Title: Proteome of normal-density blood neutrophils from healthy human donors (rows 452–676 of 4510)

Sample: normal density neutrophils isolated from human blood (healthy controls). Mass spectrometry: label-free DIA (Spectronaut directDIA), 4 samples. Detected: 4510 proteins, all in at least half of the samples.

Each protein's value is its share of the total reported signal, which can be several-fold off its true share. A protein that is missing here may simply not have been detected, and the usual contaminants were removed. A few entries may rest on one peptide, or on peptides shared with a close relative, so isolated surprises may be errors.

{"rank": 452, "gene_name": "PPIAL4C", "accession": "A0A0B4J2A2", "amount (ppm)": 110}
{"rank": 453, "gene_name": "U2AF1", "accession": "Q01081", "amount (ppm)": 110}
{"rank": 454, "gene_name": "ARHGAP4", "accession": "P98171", "amount (ppm)": 110}
{"rank": 455, "gene_name": "AP1G1", "accession": "O43747", "amount (ppm)": 110}
{"rank": 456, "gene_name": "RAB1A", "accession": "P62820", "amount (ppm)": 110}
{"rank": 457, "gene_name": "SRSF3", "accession": "P84103", "amount (ppm)": 110}
{"rank": 458, "gene_name": "EZR", "accession": "P15311", "amount (ppm)": 110}
{"rank": 459, "gene_name": "ESD", "accession": "P10768", "amount (ppm)": 110}
{"rank": 460, "gene_name": "CAPNS1", "accession": "P04632", "amount (ppm)": 110}
{"rank": 461, "gene_name": "HNRNPUL2", "accession": "Q1KMD3", "amount (ppm)": 110}
{"rank": 462, "gene_name": "CPPED1", "accession": "Q9BRF8", "amount (ppm)": 110}
{"rank": 463, "gene_name": "MCEMP1", "accession": "Q8IX19", "amount (ppm)": 110}
{"rank": 464, "gene_name": "CCT6A", "accession": "P40227", "amount (ppm)": 110}
{"rank": 465, "gene_name": "IGHG1", "accession": "P01857", "amount (ppm)": 110}
{"rank": 466, "gene_name": "SMC1A", "accession": "Q14683", "amount (ppm)": 110}
{"rank": 467, "gene_name": "RPS3", "accession": "P23396", "amount (ppm)": 110}
{"rank": 468, "gene_name": "PRCP", "accession": "P42785", "amount (ppm)": 110}
{"rank": 469, "gene_name": "SERPINB6", "accession": "P35237", "amount (ppm)": 110}
{"rank": 470, "gene_name": "BCAP31", "accession": "P51572", "amount (ppm)": 110}
{"rank": 471, "gene_name": "MYO18A", "accession": "Q92614", "amount (ppm)": 100}
{"rank": 472, "gene_name": "ILF3", "accession": "Q12906", "amount (ppm)": 100}
{"rank": 473, "gene_name": "ILK", "accession": "Q13418", "amount (ppm)": 100}
{"rank": 474, "gene_name": "LYN", "accession": "P07948", "amount (ppm)": 100}
{"rank": 475, "gene_name": "CCT4", "accession": "P50991", "amount (ppm)": 100}
{"rank": 476, "gene_name": "MYADM", "accession": "Q96S97", "amount (ppm)": 100}
{"rank": 477, "gene_name": "PRKAR1A", "accession": "P10644", "amount (ppm)": 100}
{"rank": 478, "gene_name": "STK10", "accession": "O94804", "amount (ppm)": 100}
{"rank": 479, "gene_name": "MLEC", "accession": "Q14165", "amount (ppm)": 100}
{"rank": 480, "gene_name": "UBE2N", "accession": "P61088", "amount (ppm)": 100}
{"rank": 481, "gene_name": "LMNB2", "accession": "Q03252", "amount (ppm)": 100}
{"rank": 482, "gene_name": "RALB", "accession": "P11234", "amount (ppm)": 100}
{"rank": 483, "gene_name": "S100P", "accession": "P25815", "amount (ppm)": 100}
{"rank": 484, "gene_name": "MAPK14", "accession": "Q16539", "amount (ppm)": 100}
{"rank": 485, "gene_name": "ARHGAP45", "accession": "Q92619", "amount (ppm)": 100}
{"rank": 486, "gene_name": "UGGT1", "accession": "Q9NYU2", "amount (ppm)": 100}
{"rank": 487, "gene_name": "SUN2", "accession": "Q9UH99", "amount (ppm)": 100}
{"rank": 488, "gene_name": "ARAP1", "accession": "Q96P48", "amount (ppm)": 100}
{"rank": 489, "gene_name": "RAB3D", "accession": "O95716", "amount (ppm)": 100}
{"rank": 490, "gene_name": "LILRB2", "accession": "Q8N423", "amount (ppm)": 100}
{"rank": 491, "gene_name": "IDH3B", "accession": "O43837", "amount (ppm)": 99}
{"rank": 492, "gene_name": "CPNE2", "accession": "Q96FN4", "amount (ppm)": 99}
{"rank": 493, "gene_name": "CPNE1", "accession": "Q99829", "amount (ppm)": 99}
{"rank": 494, "gene_name": "PEBP1", "accession": "P30086", "amount (ppm)": 99}
{"rank": 495, "gene_name": "LMAN2", "accession": "Q12907", "amount (ppm)": 98}
{"rank": 496, "gene_name": "H2AX", "accession": "P16104", "amount (ppm)": 98}
{"rank": 497, "gene_name": "EEF1D", "accession": "P29692", "amount (ppm)": 98}
{"rank": 498, "gene_name": "CCDC88B", "accession": "A6NC98", "amount (ppm)": 98}
{"rank": 499, "gene_name": "APAF1", "accession": "O14727", "amount (ppm)": 98}
{"rank": 500, "gene_name": "CAST", "accession": "P20810", "amount (ppm)": 97}
{"rank": 501, "gene_name": "MAPRE1", "accession": "Q15691", "amount (ppm)": 97}
{"rank": 502, "gene_name": "TCP1", "accession": "P17987", "amount (ppm)": 97}
{"rank": 503, "gene_name": "GDI1", "accession": "P31150", "amount (ppm)": 96}
{"rank": 504, "gene_name": "PSMD8", "accession": "P48556", "amount (ppm)": 96}
{"rank": 505, "gene_name": "MAPK1", "accession": "P28482", "amount (ppm)": 96}
{"rank": 506, "gene_name": "TUBB6", "accession": "Q9BUF5", "amount (ppm)": 95}
{"rank": 507, "gene_name": "SH3BGRL", "accession": "O75368", "amount (ppm)": 94}
{"rank": 508, "gene_name": "TMOD3", "accession": "Q9NYL9", "amount (ppm)": 94}
{"rank": 509, "gene_name": "FTL", "accession": "P02792", "amount (ppm)": 94}
{"rank": 510, "gene_name": "VAV1", "accession": "P15498", "amount (ppm)": 94}
{"rank": 511, "gene_name": "WARS1", "accession": "P23381", "amount (ppm)": 94}
{"rank": 512, "gene_name": "APEH", "accession": "P13798", "amount (ppm)": 93}
{"rank": 513, "gene_name": "HSPA4", "accession": "P34932", "amount (ppm)": 93}
{"rank": 514, "gene_name": "SLC25A11", "accession": "Q02978", "amount (ppm)": 93}
{"rank": 515, "gene_name": "CTSZ", "accession": "Q9UBR2", "amount (ppm)": 93}
{"rank": 516, "gene_name": "TRRAP", "accession": "Q9Y4A5", "amount (ppm)": 93}
{"rank": 517, "gene_name": "PPP1R12A", "accession": "O14974", "amount (ppm)": 93}
{"rank": 518, "gene_name": "STAT3", "accession": "P40763", "amount (ppm)": 92}
{"rank": 519, "gene_name": "DOK3", "accession": "Q7L591", "amount (ppm)": 92}
{"rank": 520, "gene_name": "SMC3", "accession": "Q9UQE7", "amount (ppm)": 91}
{"rank": 521, "gene_name": "CCT2", "accession": "P78371", "amount (ppm)": 91}
{"rank": 522, "gene_name": "LRRFIP1", "accession": "Q32MZ4", "amount (ppm)": 91}
{"rank": 523, "gene_name": "NAPA", "accession": "P54920", "amount (ppm)": 91}
{"rank": 524, "gene_name": "RAB31", "accession": "Q13636", "amount (ppm)": 91}
{"rank": 525, "gene_name": "ASAH1", "accession": "Q13510", "amount (ppm)": 90}
{"rank": 526, "gene_name": "VPS4B", "accession": "O75351", "amount (ppm)": 90}
{"rank": 527, "gene_name": "PSMA7", "accession": "O14818", "amount (ppm)": 90}
{"rank": 528, "gene_name": "PDIA4", "accession": "P13667", "amount (ppm)": 89}
{"rank": 529, "gene_name": "LRRK2", "accession": "Q5S007", "amount (ppm)": 89}
{"rank": 530, "gene_name": "FUBP1", "accession": "Q96AE4", "amount (ppm)": 89}
{"rank": 531, "gene_name": "SH3BGRL3", "accession": "Q9H299", "amount (ppm)": 88}
{"rank": 532, "gene_name": "MYH11", "accession": "P35749", "amount (ppm)": 88}
{"rank": 533, "gene_name": "PREX1", "accession": "Q8TCU6", "amount (ppm)": 88}
{"rank": 534, "gene_name": "ABCB10", "accession": "Q9NRK6", "amount (ppm)": 88}
{"rank": 535, "gene_name": "MICAL1", "accession": "Q8TDZ2", "amount (ppm)": 88}
{"rank": 536, "gene_name": "IGF2R", "accession": "P11717", "amount (ppm)": 88}
{"rank": 537, "gene_name": "ME2", "accession": "P23368", "amount (ppm)": 87}
{"rank": 538, "gene_name": "TBCA", "accession": "O75347", "amount (ppm)": 87}
{"rank": 539, "gene_name": "ITPRIP", "accession": "Q8IWB1", "amount (ppm)": 87}
{"rank": 540, "gene_name": "CSK", "accession": "P41240", "amount (ppm)": 87}
{"rank": 541, "gene_name": "TUFM", "accession": "P49411", "amount (ppm)": 87}
{"rank": 542, "gene_name": "CA4", "accession": "P22748", "amount (ppm)": 87}
{"rank": 543, "gene_name": "LRG1", "accession": "P02750", "amount (ppm)": 87}
{"rank": 544, "gene_name": "SH3KBP1", "accession": "Q96B97", "amount (ppm)": 87}
{"rank": 545, "gene_name": "MIF", "accession": "P14174", "amount (ppm)": 87}
{"rank": 546, "gene_name": "EFTUD2", "accession": "Q15029", "amount (ppm)": 86}
{"rank": 547, "gene_name": "ENO2", "accession": "P09104", "amount (ppm)": 86}
{"rank": 548, "gene_name": "COPB1", "accession": "P53618", "amount (ppm)": 86}
{"rank": 549, "gene_name": "RAB8A", "accession": "P61006", "amount (ppm)": 85}
{"rank": 550, "gene_name": "SF3B3", "accession": "Q15393", "amount (ppm)": 85}
{"rank": 551, "gene_name": "PGLS", "accession": "O95336", "amount (ppm)": 84}
{"rank": 552, "gene_name": "ROCK1", "accession": "Q13464", "amount (ppm)": 84}
{"rank": 553, "gene_name": "GUSB", "accession": "P08236", "amount (ppm)": 84}
{"rank": 554, "gene_name": "SACM1L", "accession": "Q9NTJ5", "amount (ppm)": 84}
{"rank": 555, "gene_name": "RAB11FIP1", "accession": "Q6WKZ4", "amount (ppm)": 83}
{"rank": 556, "gene_name": "LGALS3", "accession": "P17931", "amount (ppm)": 83}
{"rank": 557, "gene_name": "ACADVL", "accession": "P49748", "amount (ppm)": 83}
{"rank": 558, "gene_name": "CSTB", "accession": "P04080", "amount (ppm)": 83}
{"rank": 559, "gene_name": "C5AR1", "accession": "P21730", "amount (ppm)": 82}
{"rank": 560, "gene_name": "SEPTIN9", "accession": "Q9UHD8", "amount (ppm)": 82}
{"rank": 561, "gene_name": "FDXR", "accession": "P22570", "amount (ppm)": 82}
{"rank": 562, "gene_name": "HLA-C", "accession": "P10321", "amount (ppm)": 82}
{"rank": 563, "gene_name": "PDS5B", "accession": "Q9NTI5", "amount (ppm)": 82}
{"rank": 564, "gene_name": "SKAP2", "accession": "O75563", "amount (ppm)": 81}
{"rank": 565, "gene_name": "B4GALT1", "accession": "P15291", "amount (ppm)": 81}
{"rank": 566, "gene_name": "U2AF2", "accession": "P26368", "amount (ppm)": 81}
{"rank": 567, "gene_name": "ATP8A1", "accession": "Q9Y2Q0", "amount (ppm)": 81}
{"rank": 568, "gene_name": "DCTN1", "accession": "Q14203", "amount (ppm)": 81}
{"rank": 569, "gene_name": "GNAI3", "accession": "P08754", "amount (ppm)": 81}
{"rank": 570, "gene_name": "CYFIP1", "accession": "Q7L576", "amount (ppm)": 80}
{"rank": 571, "gene_name": "AKR1A1", "accession": "P14550", "amount (ppm)": 80}
{"rank": 572, "gene_name": "SCP2", "accession": "P22307", "amount (ppm)": 80}
{"rank": 573, "gene_name": "IMPDH2", "accession": "P12268", "amount (ppm)": 80}
{"rank": 574, "gene_name": "PPP2CB", "accession": "P62714", "amount (ppm)": 80}
{"rank": 575, "gene_name": "HSD17B12", "accession": "Q53GQ0", "amount (ppm)": 80}
{"rank": 576, "gene_name": "SNRPD3", "accession": "P62318", "amount (ppm)": 80}
{"rank": 577, "gene_name": "NDRG1", "accession": "Q92597", "amount (ppm)": 80}
{"rank": 578, "gene_name": "ACAP1", "accession": "Q15027", "amount (ppm)": 79}
{"rank": 579, "gene_name": "DPP3", "accession": "Q9NY33", "amount (ppm)": 79}
{"rank": 580, "gene_name": "SORL1", "accession": "Q92673", "amount (ppm)": 79}
{"rank": 581, "gene_name": "GNS", "accession": "P15586", "amount (ppm)": 79}
{"rank": 582, "gene_name": "RBMX", "accession": "P38159", "amount (ppm)": 79}
{"rank": 583, "gene_name": "CYB5R3", "accession": "P00387", "amount (ppm)": 78}
{"rank": 584, "gene_name": "DARS1", "accession": "P14868", "amount (ppm)": 78}
{"rank": 585, "gene_name": "PTK2B", "accession": "Q14289", "amount (ppm)": 78}
{"rank": 586, "gene_name": "CBX3", "accession": "Q13185", "amount (ppm)": 78}
{"rank": 587, "gene_name": "XPO1", "accession": "O14980", "amount (ppm)": 78}
{"rank": 588, "gene_name": "SYNCRIP", "accession": "O60506", "amount (ppm)": 78}
{"rank": 589, "gene_name": "MYH14", "accession": "Q7Z406", "amount (ppm)": 78}
{"rank": 590, "gene_name": "VPS29", "accession": "Q9UBQ0", "amount (ppm)": 78}
{"rank": 591, "gene_name": "ALDOC", "accession": "P09972", "amount (ppm)": 78}
{"rank": 592, "gene_name": "ALDH2", "accession": "P05091", "amount (ppm)": 77}
{"rank": 593, "gene_name": "CD177", "accession": "Q8N6Q3", "amount (ppm)": 77}
{"rank": 594, "gene_name": "OLR1", "accession": "P78380", "amount (ppm)": 77}
{"rank": 595, "gene_name": "KIF5B", "accession": "P33176", "amount (ppm)": 77}
{"rank": 596, "gene_name": "RPL4", "accession": "P36578", "amount (ppm)": 77}
{"rank": 597, "gene_name": "PSME2", "accession": "Q9UL46", "amount (ppm)": 77}
{"rank": 598, "gene_name": "SEC22B", "accession": "O75396", "amount (ppm)": 77}
{"rank": 599, "gene_name": "CCT5", "accession": "P48643", "amount (ppm)": 76}
{"rank": 600, "gene_name": "NCKAP1L", "accession": "P55160", "amount (ppm)": 76}
{"rank": 601, "gene_name": "NUMA1", "accession": "Q14980", "amount (ppm)": 76}
{"rank": 602, "gene_name": "PRKCB", "accession": "P05771", "amount (ppm)": 76}
{"rank": 603, "gene_name": "RAB1B", "accession": "Q9H0U4", "amount (ppm)": 76}
{"rank": 604, "gene_name": "RPN2", "accession": "P04844", "amount (ppm)": 76}
{"rank": 605, "gene_name": "EML2", "accession": "O95834", "amount (ppm)": 75}
{"rank": 606, "gene_name": "EFL1", "accession": "Q7Z2Z2", "amount (ppm)": 75}
{"rank": 607, "gene_name": "TUBA3C/TUBA3D", "accession": "P0DPH7", "amount (ppm)": 75}
{"rank": 608, "gene_name": "PHB2", "accession": "Q99623", "amount (ppm)": 75}
{"rank": 609, "gene_name": "CALM1/CALM2/CALM3", "accession": "P0DP23", "amount (ppm)": 75}
{"rank": 610, "gene_name": "ATG7", "accession": "O95352", "amount (ppm)": 75}
{"rank": 611, "gene_name": "SLK", "accession": "Q9H2G2", "amount (ppm)": 73}
{"rank": 612, "gene_name": "TF", "accession": "P02787", "amount (ppm)": 72}
{"rank": 613, "gene_name": "DDX39B", "accession": "Q13838", "amount (ppm)": 72}
{"rank": 614, "gene_name": "HNRNPH3", "accession": "P31942", "amount (ppm)": 72}
{"rank": 615, "gene_name": "RAB26", "accession": "Q9ULW5", "amount (ppm)": 72}
{"rank": 616, "gene_name": "PML", "accession": "P29590", "amount (ppm)": 72}
{"rank": 617, "gene_name": "SNRPD2", "accession": "P62316", "amount (ppm)": 71}
{"rank": 618, "gene_name": "RASSF2", "accession": "P50749", "amount (ppm)": 71}
{"rank": 619, "gene_name": "QPCT", "accession": "Q16769", "amount (ppm)": 71}
{"rank": 620, "gene_name": "EPRS1", "accession": "P07814", "amount (ppm)": 71}
{"rank": 621, "gene_name": "SYTL1", "accession": "Q8IYJ3", "amount (ppm)": 71}
{"rank": 622, "gene_name": "ARCN1", "accession": "P48444", "amount (ppm)": 70}
{"rank": 623, "gene_name": "NADK", "accession": "O95544", "amount (ppm)": 70}
{"rank": 624, "gene_name": "GGH", "accession": "Q92820", "amount (ppm)": 70}
{"rank": 625, "gene_name": "MBOAT7", "accession": "Q96N66", "amount (ppm)": 70}
{"rank": 626, "gene_name": "CD93", "accession": "Q9NPY3", "amount (ppm)": 69}
{"rank": 627, "gene_name": "BLVRA", "accession": "P53004", "amount (ppm)": 69}
{"rank": 628, "gene_name": "GRK2", "accession": "P25098", "amount (ppm)": 69}
{"rank": 629, "gene_name": "RAB21", "accession": "Q9UL25", "amount (ppm)": 69}
{"rank": 630, "gene_name": "RAB43", "accession": "Q86YS6", "amount (ppm)": 69}
{"rank": 631, "gene_name": "LILRA3", "accession": "Q8N6C8", "amount (ppm)": 69}
{"rank": 632, "gene_name": "ADD1", "accession": "P35611", "amount (ppm)": 69}
{"rank": 633, "gene_name": "STAT5B", "accession": "P51692", "amount (ppm)": 69}
{"rank": 634, "gene_name": "HPRT1", "accession": "P00492", "amount (ppm)": 69}
{"rank": 635, "gene_name": "PSMA4", "accession": "P25789", "amount (ppm)": 68}
{"rank": 636, "gene_name": "KHSRP", "accession": "Q92945", "amount (ppm)": 68}
{"rank": 637, "gene_name": "CAB39", "accession": "Q9Y376", "amount (ppm)": 68}
{"rank": 638, "gene_name": "COPB2", "accession": "P35606", "amount (ppm)": 68}
{"rank": 639, "gene_name": "GMIP", "accession": "Q9P107", "amount (ppm)": 68}
{"rank": 640, "gene_name": "ARPC1A", "accession": "Q92747", "amount (ppm)": 67}
{"rank": 641, "gene_name": "SIGLEC5", "accession": "O15389", "amount (ppm)": 67}
{"rank": 642, "gene_name": "ARHGEF6", "accession": "Q15052", "amount (ppm)": 67}
{"rank": 643, "gene_name": "RPL19", "accession": "P84098", "amount (ppm)": 67}
{"rank": 644, "gene_name": "LAMP1", "accession": "P11279", "amount (ppm)": 67}
{"rank": 645, "gene_name": "VAPA", "accession": "Q9P0L0", "amount (ppm)": 67}
{"rank": 646, "gene_name": "RP2", "accession": "O75695", "amount (ppm)": 67}
{"rank": 647, "gene_name": "DDT", "accession": "P30046", "amount (ppm)": 67}
{"rank": 648, "gene_name": "SEPTIN6", "accession": "Q14141", "amount (ppm)": 67}
{"rank": 649, "gene_name": "NIT2", "accession": "Q9NQR4", "amount (ppm)": 67}
{"rank": 650, "gene_name": "RPL7", "accession": "P18124", "amount (ppm)": 67}
{"rank": 651, "gene_name": "PSMA2", "accession": "P25787", "amount (ppm)": 67}
{"rank": 652, "gene_name": "APRT", "accession": "P07741", "amount (ppm)": 66}
{"rank": 653, "gene_name": "RAB18", "accession": "Q9NP72", "amount (ppm)": 66}
{"rank": 654, "gene_name": "RASAL3", "accession": "Q86YV0", "amount (ppm)": 66}
{"rank": 655, "gene_name": "ALDH3B1", "accession": "P43353", "amount (ppm)": 66}
{"rank": 656, "gene_name": "KCNAB2", "accession": "Q13303", "amount (ppm)": 66}
{"rank": 657, "gene_name": "RACK1", "accession": "P63244", "amount (ppm)": 65}
{"rank": 658, "gene_name": "HSD17B4", "accession": "P51659", "amount (ppm)": 65}
{"rank": 659, "gene_name": "B2M", "accession": "P61769", "amount (ppm)": 65}
{"rank": 660, "gene_name": "TES", "accession": "Q9UGI8", "amount (ppm)": 65}
{"rank": 661, "gene_name": "PRPF8", "accession": "Q6P2Q9", "amount (ppm)": 65}
{"rank": 662, "gene_name": "RPS6KA1", "accession": "Q15418", "amount (ppm)": 65}
{"rank": 663, "gene_name": "RPS3A", "accession": "P61247", "amount (ppm)": 65}
{"rank": 664, "gene_name": "AP1M1", "accession": "Q9BXS5", "amount (ppm)": 65}
{"rank": 665, "gene_name": "DCTN2", "accession": "Q13561", "amount (ppm)": 64}
{"rank": 666, "gene_name": "DDX3X", "accession": "O00571", "amount (ppm)": 64}
{"rank": 667, "gene_name": "PLEKHO2", "accession": "Q8TD55", "amount (ppm)": 64}
{"rank": 668, "gene_name": "ACOX1", "accession": "Q15067", "amount (ppm)": 64}
{"rank": 669, "gene_name": "TNFAIP8", "accession": "O95379", "amount (ppm)": 64}
{"rank": 670, "gene_name": "CTSA", "accession": "P10619", "amount (ppm)": 64}
{"rank": 671, "gene_name": "RAB5C", "accession": "P51148", "amount (ppm)": 64}
{"rank": 672, "gene_name": "SIGLEC14", "accession": "Q08ET2", "amount (ppm)": 64}
{"rank": 673, "gene_name": "TSN", "accession": "Q15631", "amount (ppm)": 63}
{"rank": 674, "gene_name": "NT5C2", "accession": "P49902", "amount (ppm)": 63}
{"rank": 675, "gene_name": "FGD3", "accession": "Q5JSP0", "amount (ppm)": 63}
{"rank": 676, "gene_name": "MYO9B", "accession": "Q13459", "amount (ppm)": 63}